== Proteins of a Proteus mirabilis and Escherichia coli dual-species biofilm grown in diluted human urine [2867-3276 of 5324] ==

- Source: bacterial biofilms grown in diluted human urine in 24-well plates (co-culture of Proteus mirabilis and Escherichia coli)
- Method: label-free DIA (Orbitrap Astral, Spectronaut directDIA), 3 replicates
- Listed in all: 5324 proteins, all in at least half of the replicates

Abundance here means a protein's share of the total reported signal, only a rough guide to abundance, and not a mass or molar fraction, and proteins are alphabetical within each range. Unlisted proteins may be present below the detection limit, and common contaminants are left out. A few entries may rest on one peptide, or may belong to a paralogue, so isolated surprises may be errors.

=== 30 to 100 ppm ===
- aat Leucyl/phenylalanyl-tRNA--protein transferase from Proteus mirabilis
- actP Cation/acetate symporter ActP from Escherichia coli
- apaG Protein ApaG from Proteus mirabilis
- apaH Bis(5'-nucleosyl)-tetraphosphatase, symmetrical from Proteus mirabilis
- argD Acetylornithine/succinyldiaminopimelate aminotransferase from Escherichia coli
- arnT1 Undecaprenyl phosphate-alpha-4-amino-4-deoxy-L-arabinose arabinosyl transferase 1 from Proteus mirabilis
- caiD Carnitinyl-CoA dehydratase from Proteus mirabilis
- cca Multifunctional CCA protein from Proteus mirabilis
- cobB NAD-dependent protein deacylase from Escherichia coli
- cyaY Iron-sulfur cluster assembly protein CyaY from Escherichia coli
- cycA D-serine/D-alanine/glycine transporter from Escherichia coli
- dapF Diaminopimelate epimerase from Proteus mirabilis
- dapF Diaminopimelate epimerase from Escherichia coli
- dgoR Galactonate operon transcriptional repressor from Escherichia coli
- djlA Co-chaperone protein DjlA from Escherichia coli
- dsdA D-serine dehydratase from Escherichia coli
- dusA tRNA-dihydrouridine(20/20a) synthase from Escherichia coli
- eptC Phosphoethanolamine transferase EptC from Escherichia coli
- feoB Fe(2+) transporter FeoB from Escherichia coli
- garL 5-keto-4-deoxy-D-glucarate aldolase from Escherichia coli
- glaH Glutarate 2-hydroxylase from Escherichia coli
- kbaZ D-tagatose-1,6-bisphosphate aldolase subunit KbaZ from Escherichia coli
- ldcA Murein tetrapeptide carboxypeptidase from Escherichia coli
- lgt Phosphatidylglycerol--prolipoprotein diacylglyceryl transferase from Proteus mirabilis
- lpxK Tetraacyldisaccharide 4'-kinase from Proteus mirabilis
- malT HTH-type transcriptional regulator MalT from Escherichia coli
- menC o-succinylbenzoate synthase from Proteus mirabilis
- murB UDP-N-acetylenolpyruvoylglucosamine reductase from Escherichia coli
- nanA1 N-acetylneuraminate lyase 1 from Escherichia coli
- nfi Endonuclease V from Proteus mirabilis
- nhaB Na(+)/H(+) antiporter NhaB from Proteus mirabilis
- norV Anaerobic nitric oxide reductase flavorubredoxin from Escherichia coli
- nudL Uncharacterized Nudix hydrolase NudL from Escherichia coli
- pic Serine protease pic autotransporter from Escherichia coli
- PMI1258 UPF0178 protein PMI1258 from Proteus mirabilis
- ptrA Protease 3 from Escherichia coli
- ravA Regulatory ATPase RavA from Escherichia coli
- rlmN Dual-specificity RNA methyltransferase RlmN from Escherichia coli
- rsmC Ribosomal RNA small subunit methyltransferase C from Proteus mirabilis
- tdk Thymidine kinase from Escherichia coli
- thrB Homoserine kinase from Escherichia coli
- torA Trimethylamine-N-oxide reductase 1 from Escherichia coli
- tsaC Threonylcarbamoyl-AMP synthase from Escherichia coli
- tusD Sulfurtransferase TusD from Proteus mirabilis
- tusE Sulfurtransferase TusE from Escherichia coli
- ugd UDP-glucose 6-dehydrogenase from Escherichia coli
- ureC Urease subunit alpha from Proteus mirabilis
- uspC Universal stress protein C from Escherichia coli
- WP_000006609.1 UDP-N-acetyl-D-mannosamine dehydrogenase
- WP_000022766.1 tagatose-bisphosphate aldolase subunit KbaY
- WP_000030016.1 3-deoxy-manno-octulosonate-8-phosphatase KdsC
- WP_000030537.1 LPS export ABC transporter periplasmic protein LptC
- WP_000042430.1 glutathione transferase
- WP_000044679.1 beta-ketoacyl-ACP synthase II
- WP_000054239.1 N-acetylmannosamine-6-phosphate 2-epimerase
- WP_000055909.1 metalloprotease TldD
- WP_000063125.1 phosphate ABC transporter ATP-binding protein PstB
- WP_000066699.1 class I fumarate hydratase
- WP_000068457.1 dihydroneopterin triphosphate 2'-epimerase
- WP_000068846.1 cell division protein FtsN
- WP_000072187.1 aga operon transcriptional regulator AgaR
- WP_000074795.1 transcriptional regulator NanR
- WP_000079112.1 23S rRNA pseudouridine(1911/1915/1917) synthase RluD
- WP_000079699.1 FliC/FljB family flagellin
- WP_000083021.1 protein lysine acetyltransferase
- WP_000084467.1 rRNA maturation RNase YbeY
- WP_000090180.1 glutathione ABC transporter substrate-binding protein GsiB
- WP_000091661.1 3-ketoacyl-ACP reductase FabG2
- WP_000094025.1 tRNA (N6-threonylcarbamoyladenosine(37)-N6)-methyltransferase TrmO
- WP_000097806.1 pyridoxine 4-dehydrogenase
- WP_000098258.1 glucarate dehydratase
- WP_000103580.1 dipeptide ABC transporter ATP-binding subunit DppF
- WP_000131040.1 choline BCCT transporter BetT
- WP_000132231.1 nicotinamide-nucleotide amidase
- WP_000138034.1 mischarged aminoacyl-tRNA deacylase
- WP_000139678.1 lipid-A-disaccharide synthase
- WP_000150638.1 ABC transporter ATP-binding protein
- WP_000152933.1 aminoacyl-tRNA hydrolase
- WP_000153067.1 Ni(II)/Co(II) efflux transporter accessory subunit RcnB
- WP_000156712.1 NADH-quinone oxidoreductase subunit NuoN
- WP_000163775.1 scaffolding protein MipA
- WP_000186082.1 two-component system response regulator KdpE
- WP_000186633.1 Cys-tRNA(Pro)/Cys-tRNA(Cys) deacylase YbaK
- WP_000187545.1 ubiquinone biosynthesis regulatory protein kinase UbiB
- WP_000190574.1 nitrogen regulation protein NR(II)
- WP_000191567.1 cellulose biosynthesis protein BcsG
- WP_000192238.1 citrate lyase subunit alpha
- WP_000198833.1 zinc-binding GTPase YeiR
- WP_000207167.1 deoxyribodipyrimidine photo-lyase
- WP_000208757.1 fumarate reductase subunit FrdC
- WP_000209513.1 tryptophan synthase subunit beta
- WP_000248637.1 AI-2E family transporter YdiK
- WP_000254826.1 sulfate transporter CysZ
- WP_000263355.1 succinate dehydrogenase cytochrome b556 subunit
- WP_000271154.1 N-acetylglucosamine-6-phosphate deacetylase
- WP_000284714.1 lipoprotein-releasing ABC transporter permease subunit LolC
- WP_000334221.1 amidophosphoribosyltransferase
- WP_000339804.1 4-hydroxy-3-polyprenylbenzoate decarboxylase
- WP_000347211.1 (2E,6E)-farnesyl diphosphate synthase
- WP_000350265.1 ribokinase
- WP_000366959.1 HI1450 family dsDNA-mimic protein
- WP_000373624.1 Bax inhibitor-1/YccA family protein
- WP_000377784.1 phosphate signaling complex protein PhoU
- WP_000380877.1 head decoration protein
- WP_000405647.1 GNAT family N-acetyltransferase
- WP_000406214.1 PTS N-acetylgalactosamine transporter subunit IIC
- WP_000409429.1 murein transglycosylase
- WP_000416264.1 zinc uptake transcriptional repressor Zur
- WP_000442860.1 glutathionylspermidine synthase family protein
- WP_000476093.1 phosphatase NudJ
- WP_000477225.1 peptidylprolyl isomerase A
- WP_000497736.1 TIGR02391 family protein
- WP_000529102.1
- WP_000535977.1 guanosine-5'-triphosphate,3'-diphosphate diphosphatase
- WP_000546254.1 YbaL family putative K(+) efflux transporter
- WP_000568394.1
- WP_000570571.1 tetraacyldisaccharide 4'-kinase
- WP_000573407.1 peptide ABC transporter ATP-binding protein SapF
- WP_000599826.1 ATP-dependent endonuclease
- WP_000612049.1 dTDP-4-amino-4,6-dideoxygalactose transaminase
- WP_000621515.1 aspartate 1-decarboxylase
- WP_000631388.1 glutamate/aspartate ABC transporter ATP-binding protein GltL
- WP_000637953.1 proofreading thioesterase EntH
- WP_000667319.1 tRNA guanosine(34) transglycosylase Tgt
- WP_000668687.1 tRNA uracil 4-sulfurtransferase ThiI
- WP_000673572.1 Obg family GTPase CgtA
- WP_000676064.1 glucose-1-phosphate thymidylyltransferase RfbA
- WP_000681386.1 Na+/H+ antiporter NhaA
- WP_000738586.1 amino acid ABC transporter substrate-binding protein
- WP_000739817.1 DMT family transporter
- WP_000742109.1 thiamine-phosphate kinase
- WP_000746478.1 macrolide transporter subunit MacA
- WP_000756575.1 arginine ABC transporter substrate-binding protein ArtI
- WP_000767329.1 bifunctional riboflavin kinase/FAD synthetase
- WP_000771783.1 bifunctional UDP-sugar hydrolase/5'-nucleotidase
- WP_000772886.1 NADP-dependent succinate-semialdehyde dehydrogenase
- WP_000773147.1 bifunctional chitinase/lysozyme
- WP_000779409.1 lipoprotein NlpA
- WP_000779792.1 glutathione S-transferase
- WP_000803580.1 sn-glycerol-3-phosphate ABC transporter substrate-binding protein UgpB
- WP_000806177.1 orotate phosphoribosyltransferase
- WP_000809265.1 16S rRNA (cytidine(1402)-2'-O)-methyltransferase
- WP_000809764.1 aerobic respiration two-component sensor histidine kinase ArcB
- WP_000819026.1
- WP_000829253.1 molybdopterin-synthase adenylyltransferase MoeB
- WP_000829570.1 colibactin polyketide synthase ClbI
- WP_000833393.1 DUF1249 family protein
- WP_000852812.1 met regulon transcriptional regulator MetJ
- WP_000861711.1
- WP_000896740.1 gluconokinase
- WP_000906193.1 peroxide stress protein YaaA
- WP_000911112.1 oligopeptide ABC transporter permease OppB
- WP_000919226.1 dethiobiotin synthase
- WP_000920127.1 hydroxyisourate hydrolase
- WP_000925795.1 lipid asymmetry maintenance ABC transporter permease subunit MlaE
- WP_000926460.1 NADH-quinone oxidoreductase subunit M
- WP_000934214.1 alpha,alpha-trehalase
- WP_000935036.1 hemolysin family protein
- WP_000939318.1 DUF1971 domain-containing protein YeaR
- WP_000941119.1 YjaG family protein
- WP_000964134.1 phospho-N-acetylmuramoyl-pentapeptide-transferase
- WP_000965671.1 acid-resistance protein HdeD
- WP_000986344.1 L,D-transpeptidase
- WP_000994905.1 murein tripeptide/oligopeptide ABC transporter ATP-binding protein OppF
- WP_000996031.1 putrescine ABC transporter ATP-binding subunit PotG
- WP_001001001.1 MFS transporter
- WP_001001691.1 arginine ABC transporter permease ArtQ
- WP_001012593.1 acetolactate synthase 2 catalytic subunit
- WP_001018194.1 type I methionyl aminopeptidase
- WP_001025381.1 DUF488 domain-containing protein
- WP_001029013.1 barstar family protein
- WP_001031712.1 phosphoglycolate phosphatase
- WP_001033719.1 envelope stress response regulator transcription factor CpxR
- WP_001041010.1 DNA-binding transcriptional regulator YhaJ
- WP_001043561.1 cysteine/glutathione ABC transporter permease/ATP-binding protein CydD
- WP_001052123.1 two-component system sensor histidine kinase PmrB
- WP_001056618.1 NADH-quinone oxidoreductase subunit L
- WP_001065363.1 16S rRNA (adenine(1518)-N(6)/adenine(1519)-N(6))-dimethyltransferase RsmA
- WP_001071640.1 nucleoside triphosphate pyrophosphohydrolase
- WP_001075782.1 YbgA family protein
- WP_001094831.1 osmotic shock tolerance protein YggT
- WP_001098384.1 tol-pal system-associated acyl-CoA thioesterase
- WP_001103560.1 imidazole glycerol phosphate synthase subunit HisH
- WP_001119474.1 cell division protein YtfB
- WP_001124472.1 ISC system 2Fe-2S type ferredoxin
- WP_001124935.1 exodeoxyribonuclease VII small subunit
- WP_001132964.1 phosphoserine phosphatase
- WP_001135068.1 bifunctional nicotinamidase/pyrazinamidase
- WP_001135168.1 carboxylating nicotinate-nucleotide diphosphorylase
- WP_001141271.1 formaldehyde-responsive transcriptional repressor FrmR
- WP_001142439.1 protein YaiA
- WP_001161664.1 ribosome silencing factor
- WP_001181324.1 trehalose operon repressor TreR
- WP_001185734.1 copper homeostasis protein CutC
- WP_001195816.1 phosphohistidine phosphatase SixA
- WP_001196477.1 dipeptide ABC transporter ATP-binding protein
- WP_001219954.1 beta-galactosidase subunit beta
- WP_001223800.1 cell-envelope stress modulator CpxP
- WP_001233350.1 pantoate--beta-alanine ligase
- WP_001241562.1 cell division activator CedA
- WP_001252367.1 outer membrane assembly protein AsmA
- WP_001261236.1 YccF domain-containing protein
- WP_001269283.1 autotransporter assembly complex protein TamA
- WP_001270554.1 DUF1176 domain-containing protein
- WP_001279773.1 putative transporter
- WP_001282281.1 ribonuclease T
- WP_001282503.1 oxidoreductase
- WP_001283456.1 diguanylate cyclase DgcP
- WP_001284618.1 peptide-methionine (R)-S-oxide reductase MsrB
- WP_001285446.1 amino acid permease
- WP_001293282.1 23S rRNA (guanosine(2251)-2'-O)-methyltransferase RlmB
- WP_001295200.1 class I SAM-dependent methyltransferase
- WP_001295364.1 RNA polymerase sigma factor RpoE
- WP_001295378.1 UPF0149 family protein YgfB
- WP_001295553.1 ATP-dependent RNA helicase DeaD
- WP_001295564.1 iron-sulfur cluster insertion protein ErpA
- WP_001295836.1 multifunctional acyl-CoA thioesterase I/protease I/lysophospholipase L1
- WP_001295939.1 methylglyoxal synthase
- WP_001296480.1 DeoR/GlpR family transcriptional regulator
- WP_001296623.1 septal ring assembly protein ZapB
- WP_001297640.1
- WP_001298093.1 dihydroxyacetone kinase subunit DhaL
- WP_001298109.1 ribose-phosphate diphosphokinase
- WP_001298285.1 maltose operon protein MalM
- WP_001298583.1 substrate-binding domain-containing protein
- WP_001298660.1 two-component system response regulator RstA
- WP_001300662.1 glucans biosynthesis protein MdoG
- WP_001304406.1 transcriptional regulator TyrR
- WP_001304525.1
- WP_001304765.1 tRNA uridine 5-oxyacetic acid(34) methyltransferase CmoM
- WP_001304807.1 deaminated glutathione amidase
- WP_001304977.1 lipopolysaccharide core heptose(I) kinase RfaP
- WP_001304987.1 AsmA family protein
- WP_001305252.1 4-aminobutyrate--2-oxoglutarate transaminase
- WP_001305264.1 lytic murein transglycosylase B
- WP_001325918.1 DgsA anti-repressor MtfA
- WP_001327153.1 phage shock protein operon transcriptional activator
- WP_001327390.1 TerC family protein
- WP_001327874.1 polysaccharide biosynthesis/export family protein
- WP_001339332.1 thiol:disulfide interchange protein DsbG
- WP_001350150.1 lactaldehyde reductase
- WP_001361478.1 D-allose transporter substrate-binding protein
- WP_001367074.1 DeoR/GlpR family DNA-binding transcription regulator
- WP_001443175.1 DNA-processing protein DprA
- WP_001443185.1 DUF3748 domain-containing protein
- WP_001443200.1 DNA helicase IV
- WP_001443227.1 cytosine/isoguanine deaminase
- WP_002356098.1 DUF2974 domain-containing protein
- WP_002358756.1 multidrug ABC transporter ATP-binding protein/permease ErfD
- WP_002360381.1 dipeptide epimerase
- WP_002405722.1
- WP_004239720.1 PilL N-terminal domain-containing protein
- WP_004242669.1 lipoprotein insertase outer membrane protein LolB
- WP_004242762.1 lauroyl-Kdo(2)-lipid IV(A) myristoyltransferase
- WP_004242786.1 fumarylacetoacetate hydrolase family protein
- WP_004242792.1 helix-turn-helix domain-containing protein
- WP_004242804.1 YdbL family protein
- WP_004242882.1 two-component system response regulator KdpE
- WP_004243030.1 lipopolysaccharide assembly protein LapB
- WP_004243031.1 lipopolysaccharide assembly protein LapA domain-containing protein
- WP_004243052.1 cob(I)yrinic acid a,c-diamide adenosyltransferase
- WP_004243105.1 ABC transporter substrate-binding protein SapA
- WP_004243109.1 putrescine export ABC transporter ATP-binding protein SapD
- WP_004243110.1 putrescine export ABC transporter ATP-binding protein SapF
- WP_004243204.1 hypothetical protein
- WP_004243211.1 HIT family protein
- WP_004243224.1 fimbrial protein
- WP_004243281.1 DUF305 domain-containing protein
- WP_004243309.1 helix-turn-helix transcriptional regulator
- WP_004243438.1 exopolyphosphatase
- WP_004243449.1 two-component system response regulator BaeR
- WP_004243464.1 branched-chain amino acid transport system II carrier protein
- WP_004243721.1 PTS ascorbate transporter subunit IIC
- WP_004243796.1 sulfate transporter CysZ
- WP_004243842.1 ISC system 2Fe-2S type ferredoxin
- WP_004243864.1 hypothetical protein
- WP_004243910.1 NAD(+) kinase
- WP_004243914.1 type II toxin-antitoxin system RatA family toxin
- WP_004244033.1 flavodoxin FldB
- WP_004244210.1 PTS N-acetylgalactosamine transporter subunit IIC
- WP_004244211.1 PTS N-acetylgalactosamine transporter subunit IIB
- WP_004244274.1 inosine/guanosine kinase
- WP_004244291.1 CDP-alcohol phosphatidyltransferase family protein
- WP_004244435.1 colicin uptake protein TolR
- WP_004244499.1 GNAT family N-acetyltransferase
- WP_004244536.1 L-serine ammonia-lyase
- WP_004244607.1 Hcp family type VI secretion system effector
- WP_004244610.1 type VI secretion system membrane subunit TssM
- WP_004244830.1 radical SAM family heme chaperone HemW
- WP_004244976.1 methyltransferase domain-containing protein
- WP_004245058.1 carbon starvation CstA family protein
- WP_004245185.1 hydrogenase 2 small subunit
- WP_004245242.1 NADPH-dependent 2,4-dienoyl-CoA reductase
- WP_004245257.1 DnaA initiator-associating protein DiaA
- WP_004245383.1 RNA polymerase sigma factor RpoH
- WP_004245533.1 co-chaperone DjlA
- WP_004245539.1 4-hydroxythreonine-4-phosphate dehydrogenase PdxA
- WP_004245551.1 1-acylglycerol-3-phosphate O-acyltransferase
- WP_004245669.1 YtjB family periplasmic protein
- WP_004245685.1 formate hydrogenlyase maturation HycH family protein
- WP_004245908.1 diacylglycerol kinase
- WP_004246046.1 DNA polymerase III subunit delta
- WP_004246051.1 peptidoglycan DD-transpeptidase MrdA
- WP_004246132.1 HTH-type transcriptional regulator MetR
- WP_004246148.1 deoxyribose-phosphate aldolase
- WP_004246180.1 LPS export ABC transporter permease LptG
- WP_004246185.1 DNA polymerase III subunit chi
- WP_004246223.1 two-component system response regulator BtsR
- WP_004246224.1 YjaA family stress response protein
- WP_004246383.1 HTH-type transcriptional repressor FabR
- WP_004246392.1 DUF3100 domain-containing protein
- WP_004246394.1 hypothetical protein
- WP_004246674.1 HNH nuclease YajD
- WP_004246678.1 MurR/RpiR family transcriptional regulator
- WP_004246709.1 TetR family transcriptional regulator
- WP_004246728.1 nickel ABC transporter substrate-binding protein
- WP_004246735.1 hypothetical protein
- WP_004246737.1 exo-alpha-sialidase
- WP_004246763.1 ferrous iron transporter A
- WP_004246879.1 SIS domain-containing protein
- WP_004246884.1 glutathione-regulated potassium-efflux system ancillary protein KefG
- WP_004246931.1 type I DNA topoisomerase
- WP_004247012.1 DNA-binding transcriptional regulator YafC
- WP_004247065.1 APC family permease
- WP_004247095.1 YcfL family protein
- WP_004247215.1 exodeoxyribonuclease VII small subunit
- WP_004247370.1 putrescine-ornithine antiporter
- WP_004247382.1 Holliday junction resolvase RuvX
- WP_004247385.1 MBL fold metallo-hydrolase
- WP_004247404.1 HlyC/CorC family transporter
- WP_004247610.1 YbjC family protein
- WP_004247812.1 amino acid permease
- WP_004247832.1 lipoprotein-releasing ABC transporter ATP-binding protein LolD
- WP_004247833.1 lipoprotein-releasing ABC transporter permease subunit LolE
- WP_004247912.1 ParB/RepB/Spo0J family partition protein
- WP_004247923.1 hypothetical protein
- WP_004248274.1 hypothetical protein
- WP_004248370.1 S24 family peptidase
- WP_004248446.1 HAMP domain-containing sensor histidine kinase
- WP_004248700.1 7-carboxy-7-deazaguanine synthase QueE
- WP_004248867.1 electron transport protein HydN
- WP_004248872.1 glycerol-3-phosphate dehydrogenase subunit GlpB
- WP_004248921.1 lipid asymmetry maintenance ABC transporter permease subunit MlaE
- WP_004249278.1 EF-P beta-lysylation protein EpmB
- WP_004249471.1 4,5-DOPA dioxygenase extradiol
- WP_004249490.1 phosphoenolpyruvate--protein phosphotransferase
- WP_004249600.1 lipoprotein NlpI
- WP_004249636.1 tRNA (adenosine(37)-N6)-threonylcarbamoyltransferase complex ATPase subunit type 1 TsaE
- WP_004249661.1 uroporphyrinogen-III synthase
- WP_004249852.1 MetQ/NlpA family ABC transporter substrate-binding protein
- WP_004249867.1 FadR/GntR family transcriptional regulator
- WP_004249936.1
- WP_004250065.1 DUF5339 family protein
- WP_004250941.1 fimbrial protein
- WP_004252744.1 16S rRNA (guanine(966)-N(2))-methyltransferase
- WP_011076399.1 formate dehydrogenase-N subunit alpha
- WP_012367448.1 lipoprotein
- WP_012367450.1
- WP_012367486.1
- WP_012367515.1 DNA polymerase III subunit epsilon
- WP_012367554.1
- WP_012367650.1 fimbria/pilus periplasmic chaperone
- WP_012367664.1 AAA family ATPase
- WP_012367695.1 YbjN domain-containing protein
- WP_012367700.1
- WP_012367710.1
- WP_012367752.1 LPS biosynthesis-modulating metalloenzyme YejM
- WP_012367822.1 MmcQ/YjbR family DNA-binding protein
- WP_012367846.1 hypothetical protein
- WP_012367873.1 hypothetical protein
- WP_012367895.1
- WP_012367917.1 VOC family protein
- WP_012367921.1
- WP_012367968.1
- WP_012367983.1 hotdog fold thioesterase
- WP_012368001.1 cytosine deaminase
- WP_012368099.1 isochorismate synthase
- WP_012368105.1 sugar phosphatase
- WP_012368133.1 two-component system QseEF-associated lipoprotein QseG
- WP_012368135.1 membrane-bound lytic murein transglycosylase MltF
- WP_012368173.1 DinI-like family protein
- WP_012368174.1 GNAT family N-acetyltransferase
- WP_012368185.1
- WP_012368214.1 helix-turn-helix transcriptional regulator
- WP_012368309.1 cysteine desulfurase CsdA
- WP_012368335.1 LysR family transcriptional regulator
- WP_012368380.1 nucleotidyl transferase AbiEii/AbiGii toxin family protein
- WP_012368396.1 3'-5' exonuclease
- WP_012368449.1 DNA repair ATPase
- WP_012368465.1 SGNH family hydrolase
- WP_012368476.1 hypothetical protein
- WP_012368590.1 NAD(P)/FAD-dependent oxidoreductase
- WP_012368651.1 glycosyltransferase family 4 protein
- WP_012368656.1 polysaccharide deacetylase family protein
- WP_012368740.1
- WP_012368755.1 hypothetical protein
- WP_012368817.1
- WP_012368823.1
- WP_012368871.1 type IV secretion system protein
- WP_017627964.1 3-phenylpropionate MFS transporter
- WP_017628465.1 DUF1266 domain-containing protein
- WP_017628616.1 DUF2058 domain-containing protein
- WP_025188717.1
- WP_041707101.1
- WP_041707109.1
- WP_041707112.1 type II toxin-antitoxin system HigB family toxin
- WP_086935844.1
- WP_223304294.1 ATP-grasp fold amidoligase family protein
- WP_232504903.1
- ybdK Putative glutamate--cysteine ligase 2 from Escherichia coli